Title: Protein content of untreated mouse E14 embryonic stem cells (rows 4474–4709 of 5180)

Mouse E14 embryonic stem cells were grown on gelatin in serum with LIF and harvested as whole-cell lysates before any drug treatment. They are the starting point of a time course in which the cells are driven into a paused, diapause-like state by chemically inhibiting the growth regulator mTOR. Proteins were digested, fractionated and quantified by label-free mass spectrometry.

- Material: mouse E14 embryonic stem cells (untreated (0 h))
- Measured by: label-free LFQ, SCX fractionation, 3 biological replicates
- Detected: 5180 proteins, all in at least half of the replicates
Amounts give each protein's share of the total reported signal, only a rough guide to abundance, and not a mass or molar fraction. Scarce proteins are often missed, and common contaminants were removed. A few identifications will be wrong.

Rank	Gene name	Protein name	Abundance (ppm)
4474	Dtwd1	tRNA-uridine aminocarboxypropyltransferase 1	3.5
4475	Tmem11	Transmembrane protein 11, mitochondrial	3.5
4476	Fbxw8	F-box/WD repeat-containing protein 8	3.5
4477	Adat3	Probable inactive tRNA-specific adenosine deaminase-like protein 3	3.5
4478	Kif18a	Kinesin-like protein KIF18A	3.5
4479	Aldh16a1	Aldehyde dehydrogenase family 16 member A1	3.4
4480	Ubxn2b	UBX domain-containing protein 2B	3.4
4481	Raet1a	Retinoic acid early-inducible protein 1-alpha	3.4
4482	Prkd3/Prkd2/Prkd1	Serine/threonine-protein kinase D3	3.4
4483	Nbr1	Next to BRCA1 gene 1 protein	3.4
4484	Ldlr	Low-density lipoprotein receptor	3.4
4485	Prepl	Prolyl endopeptidase-like	3.4
4486	Mllt1	Btk-PH-domain binding protein	3.4
4487	Ipo13	Importin-13	3.4
4488	Sh3bgrl2	SH3 domain-binding glutamic acid-rich-like protein 2	3.4
4489	Smad1	Mothers against decapentaplegic homolog 1	3.4
4490	Inpp5a	Inositol polyphosphate-5-phosphatase A	3.4
4491	Nqo1	NAD(P)H dehydrogenase [quinone] 1	3.4
4492	Mef2d	Myocyte-specific enhancer factor 2D	3.4
4493	Gosr2	Golgi SNAP receptor complex member 2	3.4
4494	Wee1	Wee1-like protein kinase	3.4
4495	Rap2c	Ras-related protein Rap-2c	3.4
4496	Aup1	Lipid droplet-regulating VLDL assembly factor AUP1	3.4
4497	H2bc1	Histone H2B type 1-A	3.4
4498	Ndufb11	NADH dehydrogenase [ubiquinone] 1 beta subcomplex subunit 11, mitochondrial	3.4
4499	Gorab	RAB6-interacting golgin	3.4
4500	Dalrd3	DALR anticodon-binding domain-containing protein 3	3.4
4501	Itgav	Integrin alpha-V	3.4
4502	Zgrf1	5'-3' DNA helicase ZGRF1	3.4
4503	Ift22	Intraflagellar transport protein 22 homolog	3.4
4504	Ldhc	L-lactate dehydrogenase C chain	3.4
4505	Dmxl2	DmX-like protein 2	3.4
4506	Znf668	Zinc finger protein 668	3.3
4507	Hras	GTPase HRas	3.3
4508	Fam193a	Protein FAM193A	3.3
4509	Eme1	Structure-specific endonuclease subunit EME1	3.3
4510	Pigx	GPI alpha-1,4-mannosyltransferase I, stabilizing subunit	3.3
4511	Dnd1	Dead end protein homolog 1	3.3
4512	Tor1a	Torsin-1A	3.3
4513	Strada	STE20-related kinase adapter protein alpha	3.3
4514	Sccpdh	Saccharopine dehydrogenase-like oxidoreductase	3.3
4515	Map4k3	Mitogen-activated protein kinase kinase kinase kinase 3	3.3
4516	Rps6kb1	Ribosomal protein S6 kinase beta-1	3.3
4517	Gon7	EKC/KEOPS complex subunit GON7	3.3
4518	Mgme1	Mitochondrial genome maintenance exonuclease 1	3.3
4519	Med30	Mediator of RNA polymerase II transcription subunit 30	3.3
4520	Sipa1l1	Signal-induced proliferation-associated 1-like protein 1	3.3
4521	Marf1	Meiosis regulator and mRNA stability factor 1	3.3
4522	Nanog	Homeobox protein NANOG	3.3
4523	Spout1	28S rRNA (uridine-N(3))-methyltransferase	3.3
4524	Orc6	Origin recognition complex subunit 6	3.3
4525	Stk17b	Serine/threonine-protein kinase 17B	3.3
4526	Tnip1	TNFAIP3-interacting protein 1	3.3
4527	Kank4	KN motif and ankyrin repeat domain-containing protein 4	3.3
4528	Prmt7	Protein arginine N-methyltransferase 7	3.3
4529	Pdzd11	PDZ domain-containing protein 11	3.3
4530	Alg1	Chitobiosyldiphosphodolichol beta-mannosyltransferase	3.3
4531	Podxl	Podocalyxin	3.3
4532	Krit1	Krev interaction trapped protein 1	3.3
4533	Ezh1	Histone-lysine N-methyltransferase EZH1	3.3
4534	Urm1	Ubiquitin-related modifier 1	3.3
4535	Nopchap1	NOP protein chaperone 1	3.3
4536	Dusp11	RNA/RNP complex-1-interacting phosphatase	3.3
4537	Plbd2	Putative phospholipase B-like 2	3.2
4538	Ercc4	DNA repair endonuclease XPF	3.2
4539	Nsun6	tRNA (cytosine(72)-C(5))-methyltransferase NSUN6	3.2
4540	Tti2	TELO2-interacting protein 2	3.2
4541	Desi1	Desumoylating isopeptidase 1	3.2
4542	Map3k1	Mitogen-activated protein kinase kinase kinase 1	3.2
4543	Ppp2r2d	Serine/threonine-protein phosphatase 2A 55 kDa regulatory subunit B delta isoform	3.2
4544	Phldb1	Pleckstrin homology-like domain family B member 1	3.2
4545	Brd7	Bromodomain-containing protein 7	3.2
4546	Crlf3	Cytokine receptor-like factor 3	3.2
4547	Gpcpd1	Glycerophosphocholine phosphodiesterase GPCPD1	3.2
4548	Ggps1	Geranylgeranyl pyrophosphate synthase	3.2
4549	Bora	Protein aurora borealis	3.2
4550	Scaf1	Splicing factor, arginine/serine-rich 19	3.2
4551	Epm2aip1	EPM2A-interacting protein 1	3.2
4552	Mrpl51	Large ribosomal subunit protein mL51	3.2
4553	Chm	Rab proteins geranylgeranyltransferase component A 1	3.2
4554	Tnrc6c	Trinucleotide repeat-containing gene 6C protein	3.2
4555	Foxk2	Forkhead box protein K2	3.2
4556	Fbxl6	F-box/LRR-repeat protein 6	3.2
4557	Kctd15	BTB/POZ domain-containing protein KCTD15	3.2
4558	Med22	Mediator of RNA polymerase II transcription subunit 22	3.2
4559	Tjap1	Tight junction-associated protein 1	3.2
4560	Hsdl2	Hydroxysteroid dehydrogenase-like protein 2	3.2
4561	Dph2	2-(3-amino-3-carboxypropyl)histidine synthase subunit 2	3.2
4562	Ccdc88a	Girdin	3.2
4563	Ppm1d	Protein phosphatase 1D	3.2
4564	Ahcyl2	Putative adenosylhomocysteinase 3	3.2
4565	Abhd17a	Alpha/beta hydrolase domain-containing protein 17A	3.2
4566	Tti1	TELO2-interacting protein 1 homolog	3.2
4567	Setd1b	Histone-lysine N-methyltransferase SETD1B	3.1
4568	Smtnl2	Smoothelin-like protein 2	3.1
4569	Q9CRC3	UPF0235 protein C15orf40 homolog	3.1
4570	Taf4b	Transcription initiation factor TFIID subunit 4B	3.1
4571	Taf8	Transcription initiation factor TFIID subunit 8	3.1
4572	Kbtbd2	Kelch repeat and BTB domain-containing protein 2	3.1
4573	Acadl	Long-chain specific acyl-CoA dehydrogenase, mitochondrial	3.1
4574	Spindoc	Spindlin interactor and repressor of chromatin-binding protein	3.1
4575	Scaper	S phase cyclin A-associated protein in the ER	3.1
4576	Pinx1	PIN2/TERF1-interacting telomerase inhibitor 1	3.1
4577	Coq9	Ubiquinone biosynthesis protein COQ9, mitochondrial	3.1
4578	Pgap1	GPI inositol-deacylase	3.1
4579	Dapk3	Death-associated protein kinase 3	3.1
4580	Wrn	Bifunctional 3'-5' exonuclease/ATP-dependent helicase WRN	3.1
4581	Med31	Mediator of RNA polymerase II transcription subunit 31	3.1
4582	Hic2	Hypermethylated in cancer 2 protein	3.1
4583	Zcchc7	Zinc finger CCHC domain-containing protein 7	3.1
4584	Cuedc2	CUE domain-containing protein 2	3.1
4585	Fibp	Acidic fibroblast growth factor intracellular-binding protein	3.1
4586	DSCC1	Sister chromatid cohesion protein DCC1	3.1
4587	Cadm1	Cell adhesion molecule 1	3.1
4588	Q8C5K5	Uncharacterized protein CXorf38 homolog	3.1
4589	Znf574	Zinc finger protein 574	3
4590	Dnajc6	Auxilin	3
4591	Myd88	Myeloid differentiation primary response protein MyD88	3
4592	Spg21	Maspardin	3
4593	Aga	N(4)-(beta-N-acetylglucosaminyl)-L-asparaginase	3
4594	Lcor	Ligand dependent nuclear receptor corepressor	3
4595	Pole2	DNA polymerase epsilon subunit 2	3
4596	Sun2	SUN domain-containing protein 2	3
4597	Terf2	Telomeric repeat-binding factor 2	3
4598	Ina	Alpha-internexin	3
4599	Aldh5a1	Succinate-semialdehyde dehydrogenase, mitochondrial	3
4600	Sike1	Suppressor of IKBKE 1	3
4601	Sh3bgrl	Adapter Sh3bgrl	3
4602	Gaa	Lysosomal alpha-glucosidase	3
4603	Khdrbs3	KH domain-containing, RNA-binding, signal transduction-associated protein 3	3
4604	Bicd2	Protein bicaudal D homolog 2	3
4605	Fzr1	Fizzy-related protein homolog	3
4606	Rbm12b2	RNA-binding protein 12B-B	3
4607	Sass6	Spindle assembly abnormal protein 6 homolog	3
4608	Taf1a	TATA box-binding protein-associated factor RNA polymerase I subunit A	3
4609	Bcl7c	B-cell CLL/lymphoma 7 protein family member C	3
4610	Cisd3	CDGSH iron-sulfur domain-containing protein 3, mitochondrial	3
4611	Ephb2	Ephrin type-B receptor 2	3
4612	Mrpl10	Large ribosomal subunit protein uL10m	3
4613	Stk3	Serine/threonine-protein kinase 3	3
4614	Tead1/Tead2	Transcriptional enhancer factor TEF-1	3
4615	Brwd1	Bromodomain and WD repeat-containing protein 1	3
4616	Gpkow	G-patch domain and KOW motifs-containing protein	3
4617	Kmt2c	Histone-lysine N-methyltransferase 2C	3
4618	Trmu	Mitochondrial tRNA-specific 2-thiouridylase 1	3
4619	Tyw5	tRNA wybutosine-synthesizing protein 5	3
4620	Wrap53	Telomerase Cajal body protein 1	2.9
4621	Lars2	Probable leucine--tRNA ligase, mitochondrial	2.9
4622	Aven	Cell death regulator Aven	2.9
4623	Mettl2	tRNA N(3)-cytidine methyltransferase METTL2	2.9
4624	Lcmt1	Leucine carboxyl methyltransferase 1	2.9
4625	QNG1	Queuosine 5'-phosphate N-glycosylase/hydrolase	2.9
4626	Bcs1l	Mitochondrial chaperone BCS1	2.9
4627	Vps51	Vacuolar protein sorting-associated protein 51 homolog	2.9
4628	Q3TTL0	Uncharacterized protein C3orf38 homolog	2.9
4629	Ell	RNA polymerase II elongation factor ELL	2.9
4630	Csnk1g2/Csnk1g3/Csnk1g1	Casein kinase I isoform gamma-2	2.9
4631	Prps2	Ribose-phosphate pyrophosphokinase 2	2.9
4632	Q5XFZ0	UPF0711 protein C18orf21 homolog	2.9
4633	Klhl7	Kelch-like protein 7	2.9
4634	Pde6d	Retinal rod rhodopsin-sensitive cGMP 3',5'-cyclic phosphodiesterase subunit delta	2.8
4635	Nsd3	Histone-lysine N-methyltransferase NSD3	2.8
4636	Faim	Fas apoptotic inhibitory molecule 1	2.8
4637	Smug1	Single-strand selective monofunctional uracil DNA glycosylase	2.8
4638	C1d	Nuclear nucleic acid-binding protein C1D	2.8
4639	Reep4	Receptor expression-enhancing protein 4	2.8
4640	Akap10	A-kinase anchor protein 10, mitochondrial	2.8
4641	Topors	E3 ubiquitin-protein ligase Topors	2.8
4642	Bphl	Serine hydrolase BPHL	2.8
4643	Asnsd1	Asparagine synthetase domain-containing protein 1	2.8
4644	Gipc1	PDZ domain-containing protein GIPC1	2.8
4645	Rdh13	Retinol dehydrogenase 13	2.8
4646	Tada1	Transcriptional adapter 1	2.8
4647	Ptgfrn	Prostaglandin F2 receptor negative regulator	2.8
4648	Pip5k1a	Phosphatidylinositol 4-phosphate 5-kinase type-1 alpha	2.8
4649	Ttc3	E3 ubiquitin-protein ligase TTC3	2.8
4650	Comt	Catechol O-methyltransferase	2.8
4651	Baz2b	Bromodomain adjacent to zinc finger domain protein 2B	2.8
4652	Inpp5d	Phosphatidylinositol 3,4,5-trisphosphate 5-phosphatase 1	2.8
4653	Cast	Calpastatin	2.8
4654	Tdrd12	Putative ATP-dependent RNA helicase TDRD12	2.8
4655	Atp6v0a1	V-type proton ATPase 116 kDa subunit a 1	2.8
4656	Zfp280b	Zinc finger protein 280B	2.8
4657	Naa30	N-alpha-acetyltransferase 30	2.8
4658	Sh2b1	SH2B adapter protein 1	2.7
4659	Tdg	G/T mismatch-specific thymine DNA glycosylase	2.7
4660	Trim26	Tripartite motif-containing protein 26	2.7
4661	Tcf25	Ribosome quality control complex subunit TCF25	2.7
4662	Cnp	2',3'-cyclic-nucleotide 3'-phosphodiesterase	2.7
4663	Riox1	Ribosomal oxygenase 1	2.7
4664	Cwc25	Pre-mRNA-splicing factor CWC25 homolog	2.7
4665	Gtsf1l	Gametocyte-specific factor 1-like	2.7
4666	Znf512b		2.7
4667	Zfp91	E3 ubiquitin-protein ligase ZFP91	2.7
4668	Tipin	TIMELESS-interacting protein	2.7
4669	Ccdc51	Mitochondrial potassium channel	2.7
4670	Zfyve1	Zinc finger FYVE domain-containing protein 1	2.7
4671	Fstl1	Follistatin-related protein 1	2.7
4672	Znhit2	Zinc finger HIT domain-containing protein 2	2.7
4673	Vrk2	Serine/threonine-protein kinase VRK2	2.6
4674	Cop1	E3 ubiquitin-protein ligase COP1	2.6
4675	Rad51	DNA repair protein RAD51 homolog 1	2.6
4676	Phf11	PHD finger protein 11	2.6
4677	Arfgef1	Brefeldin A-inhibited guanine nucleotide-exchange protein 1	2.6
4678	Mul1	Mitochondrial ubiquitin ligase activator of NFKB 1	2.6
4679	Chmp6	Charged multivesicular body protein 6	2.6
4680	Plekhm1	Pleckstrin homology domain-containing family M member 1	2.6
4681	Lnpep	Leucyl-cystinyl aminopeptidase	2.6
4682	Lgalsl	Galectin-related protein	2.6
4683	Prr14	Proline-rich protein 14	2.6
4684	Aspm	Abnormal spindle-like microcephaly-associated protein homolog	2.6
4685	Htt	Huntingtin	2.6
4686	Anxa3	Annexin A3	2.6
4687	Trh	Pro-thyrotropin-releasing hormone	2.6
4688	Alas1	5-aminolevulinate synthase, non-specific, mitochondrial	2.6
4689	Pex13	Peroxisomal membrane protein PEX13	2.6
4690	Tbc1d25	TBC1 domain family member 25	2.6
4691	Dazl	Deleted in azoospermia-like	2.6
4692	Bclaf3	BCLAF1 and THRAP3 family member 3	2.6
4693	Trappc9	Trafficking protein particle complex subunit 9	2.6
4694	Plekha2	Pleckstrin homology domain-containing family A member 2	2.6
4695	Osbpl2	Oxysterol-binding protein-related protein 2	2.6
4696	Ndrg1	Protein NDRG1	2.6
4697	Dsn1	Kinetochore-associated protein DSN1 homolog	2.6
4698	Sgo1	Shugoshin 1	2.5
4699	Hsf1	Heat shock factor protein 1	2.5
4700	Fer	Tyrosine-protein kinase Fer	2.5
4701	Dtl	Denticleless protein homolog	2.5
4702	Snx8	Sorting nexin-8	2.5
4703	Bsdc1	BSD domain-containing protein 1	2.5
4704	Asap1	Arf-GAP with SH3 domain, ANK repeat and PH domain-containing protein 1	2.5
4705	Cks2	Cyclin-dependent kinases regulatory subunit 2	2.5
4706	Zfp1005	Zinc finger protein 1005	2.5
4707	Fam83d	Protein FAM83D	2.5
4708	Taok2	Serine/threonine-protein kinase TAO2	2.5
4709	Pank3	Pantothenate kinase 3	2.5